**Large ribosomal subunit protein uL22 (rplV), Cupriavidus metallidurans**

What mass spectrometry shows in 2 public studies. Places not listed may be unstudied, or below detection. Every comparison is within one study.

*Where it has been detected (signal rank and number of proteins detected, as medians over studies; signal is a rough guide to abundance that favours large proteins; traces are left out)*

cultured cells  #810 of 1900 (2 studies, 730 to 890)

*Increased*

copper ions (3 days) vs untreated [Cupriavidus metallidurans CH34 cells in mineral water]: 4.6-fold (n=3)
copper ions (4 days) vs untreated [Cupriavidus metallidurans CH34 cells in mineral water]: 3.4-fold (n=3)